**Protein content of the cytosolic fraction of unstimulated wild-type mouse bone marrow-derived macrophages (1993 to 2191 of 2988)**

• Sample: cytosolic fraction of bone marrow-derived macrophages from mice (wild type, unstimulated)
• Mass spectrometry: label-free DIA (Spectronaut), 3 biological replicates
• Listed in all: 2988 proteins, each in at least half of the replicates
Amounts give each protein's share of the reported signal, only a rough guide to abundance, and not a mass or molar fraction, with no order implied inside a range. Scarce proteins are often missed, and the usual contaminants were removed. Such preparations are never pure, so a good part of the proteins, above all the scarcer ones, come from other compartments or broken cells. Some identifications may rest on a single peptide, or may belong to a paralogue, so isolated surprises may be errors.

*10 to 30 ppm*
{"Symbol": "Acaca", "Accession": "Q5SWU9", "Known location": "cytoplasm and cytosol"}
{"Symbol": "Acadl", "Accession": "P51174", "Known location": "mitochondrion"}
{"Symbol": "Acod1", "Accession": "P54987", "Known location": "mitochondrion"}
{"Symbol": "Acot11", "Accession": "Q8VHQ9", "Known location": "mitochondrion and cytoplasm"}
{"Symbol": "Ankrd13a", "Accession": "Q80UP5", "Known location": "cell membrane and late endosome"}
{"Symbol": "Ankrd49", "Accession": "Q8VE42", "Known location": "nucleus"}
{"Symbol": "Ap1g1", "Accession": "P22892", "Known location": "Golgi and cytoplasmic vesicle"}
{"Symbol": "Ap2m1", "Accession": "P84091", "Known location": "cell membrane and membrane"}
{"Symbol": "Arap1", "Accession": "Q4LDD4", "Known location": "cytoplasm and Golgi"}
{"Symbol": "Arhgef2", "Accession": "Q60875", "Known location": "cytoplasm and cytoskeleton"}
{"Symbol": "Asf1a", "Accession": "Q9CQE6", "Known location": "nucleus and chromosome"}
{"Symbol": "Atp5f1d", "Accession": "Q9D3D9", "Known location": "mitochondrion"}
{"Symbol": "Atxn2l", "Accession": "Q7TQH0", "Known location": "membrane and cytoplasm"}
{"Symbol": "B2m", "Accession": "P01887", "Known location": "secreted"}
{"Symbol": "Bcl2l1", "Accession": "Q64373", "Known location": "mitochondrion and nucleus"}
{"Symbol": "Cacul1", "Accession": "Q8R0X2", "Known location": ""}
{"Symbol": "Casp9", "Accession": "Q8C3Q9", "Known location": ""}
{"Symbol": "Cbx1", "Accession": "P83917", "Known location": "nucleus"}
{"Symbol": "Cc2d1b", "Accession": "Q8BRN9", "Known location": "nucleus"}
{"Symbol": "Ccna2", "Accession": "P51943", "Known location": "nucleus and cytoplasm"}
{"Symbol": "Cdk14", "Accession": "O35495", "Known location": "cell membrane and cytoplasm"}
{"Symbol": "Cdk18", "Accession": "Q04899", "Known location": ""}
{"Symbol": "Cdk4", "Accession": "P30285", "Known location": "cytoplasm and nucleus"}
{"Symbol": "Cdkn1b", "Accession": "P46414", "Known location": "nucleus and cytoplasm"}
{"Symbol": "Celf2", "Accession": "Q9Z0H4", "Known location": "nucleus and cytoplasm"}
{"Symbol": "Cep170", "Accession": "Q6A065", "Known location": "cytoplasm and cytoskeleton"}
{"Symbol": "Cetn2", "Accession": "Q9R1K9", "Known location": "cytoplasm and cytoskeleton"}
{"Symbol": "Cfl2", "Accession": "P45591", "Known location": "nucleus and cytoplasm"}
{"Symbol": "Chlsn", "Accession": "Q9CXL3", "Known location": "secreted"}
{"Symbol": "Cnbp", "Accession": "P53996", "Known location": "nucleus and cytoplasm"}
{"Symbol": "Cnpy4", "Accession": "Q8BQ47", "Known location": "secreted"}
{"Symbol": "Commd1", "Accession": "Q8K4M5", "Known location": "nucleus and cytoplasm"}
{"Symbol": "Commd3", "Accession": "Q63829", "Known location": "cytoplasm and nucleus"}
{"Symbol": "Csnk2a2", "Accession": "O54833", "Known location": "nucleus and cytoplasm"}
{"Symbol": "Cst3", "Accession": "P21460", "Known location": "secreted"}
{"Symbol": "Ctu1", "Accession": "Q99J10", "Known location": "cytoplasm"}
{"Symbol": "Cutc", "Accession": "Q9D8X1", "Known location": "cytoplasm and nucleus"}
{"Symbol": "Ddah2", "Accession": "Q99LD8", "Known location": "cytoplasm and mitochondrion"}
{"Symbol": "Ddhd2", "Accession": "Q80Y98", "Known location": "cytoplasm and cytosol"}
{"Symbol": "Ddx6", "Accession": "P54823", "Known location": "cytoplasm and p-body"}
{"Symbol": "Def6", "Accession": "Q8C2K1", "Known location": "cytoplasm and cell membrane"}
{"Symbol": "Dglucy", "Accession": "Q8BH86", "Known location": "mitochondrion"}
{"Symbol": "Dnaja1", "Accession": "P63037", "Known location": "membrane and cytoplasm"}
{"Symbol": "Dph5", "Accession": "Q9CWQ0", "Known location": ""}
{"Symbol": "Dtd1", "Accession": "Q9DD18", "Known location": "nucleus and cytoplasm"}
{"Symbol": "Dynlt1", "Accession": "P51807", "Known location": "Golgi and cytoplasm"}
{"Symbol": "Eefsec", "Accession": "Q9JHW4", "Known location": "cytoplasm and nucleus"}
{"Symbol": "Elp1", "Accession": "Q7TT37", "Known location": "cytoplasm and nucleus"}
{"Symbol": "Emp3", "Accession": "O35912", "Known location": "membrane"}
{"Symbol": "Eny2", "Accession": "Q9JIX0", "Known location": "nucleus and nucleoplasm"}
{"Symbol": "Eri3", "Accession": "Q8C460", "Known location": ""}
{"Symbol": "Eya3", "Accession": "P97480", "Known location": "cytoplasm and nucleus"}
{"Symbol": "Fbxl8", "Accession": "Q8CIG9", "Known location": ""}
{"Symbol": "Fcho2", "Accession": "Q3UQN2", "Known location": "membrane and clathrin-coated pit"}
{"Symbol": "Flad1", "Accession": "Q8R123", "Known location": "cytoplasm"}
{"Symbol": "Frmd8", "Accession": "Q3UFK8", "Known location": "cytoplasm and cytosol"}
{"Symbol": "Fuca1", "Accession": "Q99LJ1", "Known location": "lysosome"}
{"Symbol": "G3bp1", "Accession": "P97855", "Known location": "cytoplasm and cytosol"}
{"Symbol": "Gaa", "Accession": "P70699", "Known location": "lysosome"}
{"Symbol": "Gabpa", "Accession": "Q00422", "Known location": "nucleus"}
{"Symbol": "Glb1", "Accession": "P23780", "Known location": "lysosome"}
{"Symbol": "Glmn", "Accession": "Q8BZM1", "Known location": ""}
{"Symbol": "Hdac4", "Accession": "Q6NZM9", "Known location": "nucleus and cytoplasm"}
{"Symbol": "Heatr6", "Accession": "Q6P1G0", "Known location": ""}
{"Symbol": "Hexa", "Accession": "P29416", "Known location": "lysosome"}
{"Symbol": "Hypk", "Accession": "Q9CR41", "Known location": "nucleus and cytoplasm"}
{"Symbol": "Ifit1", "Accession": "Q64282", "Known location": "cytoplasm"}
{"Symbol": "Ift22", "Accession": "Q9DAI2", "Known location": "cell projection and cilium"}
{"Symbol": "Ift25", "Accession": "Q9D6H2", "Known location": "cell projection and cilium"}
{"Symbol": "Inppl1", "Accession": "Q6P549", "Known location": "cytoplasm and cytosol"}
{"Symbol": "Irak4", "Accession": "Q8R4K2", "Known location": "cytoplasm"}
{"Symbol": "Keap1", "Accession": "Q9Z2X8", "Known location": "cytoplasm and nucleus"}
{"Symbol": "Klf13", "Accession": "Q9JJZ6", "Known location": "nucleus"}
{"Symbol": "Lama4", "Accession": "P97927", "Known location": "secreted and extracellular space"}
{"Symbol": "Lancl1", "Accession": "O89112", "Known location": "cytoplasm and cell membrane"}
{"Symbol": "Ldlrap1", "Accession": "Q8C142", "Known location": "cytoplasm"}
{"Symbol": "Lilrb4a", "Accession": "Q64281", "Known location": "cell membrane"}
{"Symbol": "Limd1", "Accession": "Q9QXD8", "Known location": "cytoplasm and nucleus"}
{"Symbol": "Lipe", "Accession": "P54310", "Known location": "cell membrane and membrane"}
{"Symbol": "Lrrc14", "Accession": "Q8VC16", "Known location": "cytoplasm"}
{"Symbol": "Lrrfip2", "Accession": "Q91WK0", "Known location": ""}
{"Symbol": "M6pr", "Accession": "P24668", "Known location": "lysosome"}
{"Symbol": "Man2b2", "Accession": "O54782", "Known location": "secreted"}
{"Symbol": "Manf", "Accession": "Q9CXI5", "Known location": "secreted and endoplasmic reticulum"}
{"Symbol": "Map3k3", "Accession": "Q61084", "Known location": ""}
{"Symbol": "Mapk8", "Accession": "Q91Y86", "Known location": "cytoplasm and nucleus"}
{"Symbol": "Mcl1", "Accession": "P97287", "Known location": "membrane and cytoplasm"}
{"Symbol": "Mea1", "Accession": "Q64327", "Known location": ""}
{"Symbol": "Med22", "Accession": "Q62276", "Known location": "nucleus"}
{"Symbol": "Mepce", "Accession": "Q8K3A9", "Known location": "nucleus"}
{"Symbol": "Mesd", "Accession": "Q9ERE7", "Known location": "endoplasmic reticulum"}
{"Symbol": "Mettl16", "Accession": "Q9CQG2", "Known location": "nucleus and cytoplasm"}
{"Symbol": "Mknk1", "Accession": "O08605", "Known location": ""}
{"Symbol": "Mpst", "Accession": "Q99J99", "Known location": "cytoplasm and mitochondrion"}
{"Symbol": "Mrpl12", "Accession": "Q9DB15", "Known location": "mitochondrion"}
{"Symbol": "Naga", "Accession": "Q9QWR8", "Known location": "lysosome"}
{"Symbol": "Natd1", "Accession": "Q9DBW3", "Known location": ""}
{"Symbol": "Ncdn", "Accession": "Q9Z0E0", "Known location": "cytoplasm and cytosol"}
{"Symbol": "Nckap1l", "Accession": "Q8K1X4", "Known location": "membrane and cytoplasm"}
{"Symbol": "Ncstn", "Accession": "P57716", "Known location": "membrane and cytoplasmic vesicle membrane"}
{"Symbol": "Nde1/Ndel1", "Accession": "Q9CZA6", "Known location": "cytoplasm and cytoskeleton"}
{"Symbol": "Nelfb", "Accession": "Q8C4Y3", "Known location": "nucleus"}
{"Symbol": "Nfkb2", "Accession": "Q9WTK5", "Known location": "nucleus and cytoplasm"}
{"Symbol": "Nlrp3", "Accession": "Q8R4B8", "Known location": "cytoplasm and cytosol"}
{"Symbol": "Nosip", "Accession": "Q9D6T0", "Known location": "cytoplasm and nucleus"}
{"Symbol": "Nploc4", "Accession": "P60670", "Known location": "cytoplasm and cytosol"}
{"Symbol": "Nr3c1", "Accession": "P06537", "Known location": "cytoplasm and nucleus"}
{"Symbol": "Ntpcr", "Accession": "Q9CQA9", "Known location": ""}
{"Symbol": "Nup43", "Accession": "P59235", "Known location": "chromosome and centromere"}
{"Symbol": "Nup58", "Accession": "Q8R332", "Known location": "nucleus and nuclear pore complex"}
{"Symbol": "Nutf2", "Accession": "P61971", "Known location": "cytoplasm and cytosol"}
{"Symbol": "Ogfod1", "Accession": "Q3U0K8", "Known location": "cytoplasm and nucleus"}
{"Symbol": "Osbpl3", "Accession": "Q9DBS9", "Known location": "endoplasmic reticulum and cytoplasm"}
{"Symbol": "Pank3", "Accession": "Q8R2W9", "Known location": "cytoplasm"}
{"Symbol": "Parp4", "Accession": "E9PYK3", "Known location": "cytoplasm and nucleus"}
{"Symbol": "Pask", "Accession": "Q8CEE6", "Known location": "cytoplasm and nucleus"}
{"Symbol": "Pdha1", "Accession": "P35486", "Known location": "mitochondrion"}
{"Symbol": "Pex19", "Accession": "Q8VCI5", "Known location": "cytoplasm and peroxisome"}
{"Symbol": "Pik3cb", "Accession": "Q8BTI9", "Known location": "cytoplasm and nucleus"}
{"Symbol": "Pip4k2c", "Accession": "Q91XU3", "Known location": "endoplasmic reticulum and cytoplasm"}
{"Symbol": "Pnkp", "Accession": "Q9JLV6", "Known location": "nucleus"}
{"Symbol": "Polr1c", "Accession": "P52432", "Known location": "nucleus and cytoplasm"}
{"Symbol": "Polr2a", "Accession": "P08775", "Known location": "nucleus and cytoplasm"}
{"Symbol": "Polr2e", "Accession": "Q80UW8", "Known location": "nucleus and nucleolus"}
{"Symbol": "Polr2g", "Accession": "P62488", "Known location": "nucleus"}
{"Symbol": "Ppcs", "Accession": "Q8VDG5", "Known location": ""}
{"Symbol": "Ppp2cb", "Accession": "P62715", "Known location": "cytoplasm and nucleus"}
{"Symbol": "Ppp2r1b", "Accession": "Q7TNP2", "Known location": ""}
{"Symbol": "Prex1", "Accession": "Q69ZK0", "Known location": "cytoplasm and cytosol"}
{"Symbol": "Prpf31", "Accession": "Q8CCF0", "Known location": "nucleus and cajal body"}
{"Symbol": "Prpsap1", "Accession": "Q9D0M1", "Known location": ""}
{"Symbol": "Prrc2a", "Accession": "Q7TSC1", "Known location": "cytoplasm and nucleus"}
{"Symbol": "Prrc2c", "Accession": "Q3TLH4", "Known location": "cytoplasm and stress granule"}
{"Symbol": "Psd4", "Accession": "Q8BLR5", "Known location": "cell membrane and cell projection"}
{"Symbol": "Ptbp1", "Accession": "P17225", "Known location": "nucleus"}
{"Symbol": "Pten", "Accession": "O08586", "Known location": "cytoplasm and nucleus"}
{"Symbol": "Ptpn23", "Accession": "Q6PB44", "Known location": "nucleus and cytoplasm"}
{"Symbol": "Q3UE31", "Accession": "Q3UE31", "Known location": ""}
{"Symbol": "Rab18", "Accession": "P35293", "Known location": "endoplasmic reticulum and Golgi"}
{"Symbol": "Ramac", "Accession": "Q9CQY2", "Known location": "nucleus"}
{"Symbol": "Ranbp10", "Accession": "Q6VN19", "Known location": "cytoplasm and nucleus"}
{"Symbol": "Rap1b", "Accession": "Q99JI6", "Known location": "cell membrane and cytoplasm"}
{"Symbol": "Rap2c", "Accession": "Q8BU31", "Known location": "cytoplasm and recycling endosome membrane"}
{"Symbol": "Rbks", "Accession": "Q8R1Q9", "Known location": "cytoplasm and nucleus"}
{"Symbol": "Rbm12", "Accession": "Q8R4X3", "Known location": "nucleus"}
{"Symbol": "Rgs18", "Accession": "Q99PG4", "Known location": "cytoplasm"}
{"Symbol": "Rgs3", "Accession": "Q9DC04", "Known location": "cytoplasm and cell membrane"}
{"Symbol": "Rilpl2", "Accession": "Q99LE1", "Known location": "cytoplasm and cytosol"}
{"Symbol": "Ripk2", "Accession": "P58801", "Known location": "cytoplasm and cell membrane"}
{"Symbol": "Rnaset2a/Rnaset2b", "Accession": "C0HKG5", "Known location": "secreted and lysosome"}
{"Symbol": "Rpl23", "Accession": "P62830", "Known location": "cytoplasm"}
{"Symbol": "Rpl23a", "Accession": "P62751", "Known location": "cytoplasm and nucleus"}
{"Symbol": "Rpl24", "Accession": "Q8BP67", "Known location": "cytoplasm"}
{"Symbol": "Rpl29", "Accession": "P47915", "Known location": "cytoplasm"}
{"Symbol": "Rpl7", "Accession": "P14148", "Known location": "cytoplasm"}
{"Symbol": "Rps17", "Accession": "P63276", "Known location": "cytoplasm and nucleus"}
{"Symbol": "Scp2", "Accession": "P32020", "Known location": "cytoplasm and peroxisome"}
{"Symbol": "Sephs2", "Accession": "P97364", "Known location": ""}
{"Symbol": "Septin7", "Accession": "O55131", "Known location": "cytoplasm and chromosome"}
{"Symbol": "Serbp1", "Accession": "Q9CY58", "Known location": "cytoplasm and nucleus"}
{"Symbol": "Serf2", "Accession": "P84102", "Known location": ""}
{"Symbol": "Setd3", "Accession": "Q91WC0", "Known location": "cytoplasm and nucleus"}
{"Symbol": "Sh3glb2", "Accession": "Q8R3V5", "Known location": "cytoplasm"}
{"Symbol": "Sik3", "Accession": "Q6P4S6", "Known location": "cytoplasm"}
{"Symbol": "Slc7a6os", "Accession": "Q7TPE5", "Known location": "cytoplasm and nucleus"}
{"Symbol": "Slfn9", "Accession": "B1ARD6", "Known location": "cytoplasm"}
{"Symbol": "Smcr8", "Accession": "Q3UMB5", "Known location": "cytoplasm and nucleus"}
{"Symbol": "Snx24", "Accession": "Q9CRB0", "Known location": "cytoplasmic vesicle membrane"}
{"Symbol": "Sp1", "Accession": "O89090", "Known location": "nucleus and cytoplasm"}
{"Symbol": "Sphk2", "Accession": "Q9JIA7", "Known location": "lysosome and cytoplasm"}
{"Symbol": "Srgap2", "Accession": "Q91Z67", "Known location": "cell membrane and cell projection"}
{"Symbol": "Stam2", "Accession": "O88811", "Known location": "cytoplasm and early endosome membrane"}
{"Symbol": "Stat5a", "Accession": "P42230", "Known location": "cytoplasm and nucleus"}
{"Symbol": "Stn1", "Accession": "Q8K2X3", "Known location": "nucleus and chromosome"}
{"Symbol": "Stom", "Accession": "P54116", "Known location": "cell membrane and cytoplasm"}
{"Symbol": "Strn", "Accession": "O55106", "Known location": "cytoplasm and membrane"}
{"Symbol": "Syk", "Accession": "P48025", "Known location": "cell membrane and cytoplasm"}
{"Symbol": "Synj1", "Accession": "Q8CHC4", "Known location": "cytoplasm and perinuclear region"}
{"Symbol": "Tbc1d17", "Accession": "Q8BYH7", "Known location": "cytoplasmic vesicle and autophagosome"}
{"Symbol": "Tbc1d2b", "Accession": "Q3U0J8", "Known location": "early endosome"}
{"Symbol": "Tdp2", "Accession": "Q9JJX7", "Known location": "nucleus and pml body"}
{"Symbol": "Tfe3", "Accession": "Q64092", "Known location": "cytoplasm and cytosol"}
{"Symbol": "Tfeb", "Accession": "Q9R210", "Known location": "nucleus and cytoplasm"}
{"Symbol": "Thoc6", "Accession": "Q5U4D9", "Known location": "nucleus"}
{"Symbol": "Tifa", "Accession": "Q793I8", "Known location": "cytoplasm"}
{"Symbol": "Tpk1", "Accession": "Q9R0M5", "Known location": ""}
{"Symbol": "Trmt10a", "Accession": "Q8C1Z8", "Known location": "nucleus and nucleolus"}
{"Symbol": "Trmt2a", "Accession": "Q8BNV1", "Known location": "cytoplasm and cytosol"}
{"Symbol": "Ubac1", "Accession": "Q8VDI7", "Known location": "cytoplasm"}
{"Symbol": "Ubap1", "Accession": "Q8BH48", "Known location": "cytoplasm and cytosol"}
{"Symbol": "Ubxn6", "Accession": "Q99PL6", "Known location": "cytoplasm and cytosol"}
{"Symbol": "Upf1", "Accession": "Q9EPU0", "Known location": "cytoplasm and p-body"}
{"Symbol": "Vps28", "Accession": "Q9D1C8", "Known location": "cell membrane and late endosome membrane"}
{"Symbol": "Wdr81", "Accession": "Q5ND34", "Known location": "early endosome membrane and late endosome membrane"}
{"Symbol": "Xrn2", "Accession": "Q9DBR1", "Known location": "nucleus and nucleolus"}
{"Symbol": "Yod1", "Accession": "Q8CB27", "Known location": "cytoplasm"}
{"Symbol": "Zc3hc1", "Accession": "Q80YV2", "Known location": "nucleus"}
{"Symbol": "Zfand1", "Accession": "Q8BFR6", "Known location": "cytoplasm and stress granule"}
{"Symbol": "Zzef1", "Accession": "Q5SSH7", "Known location": ""}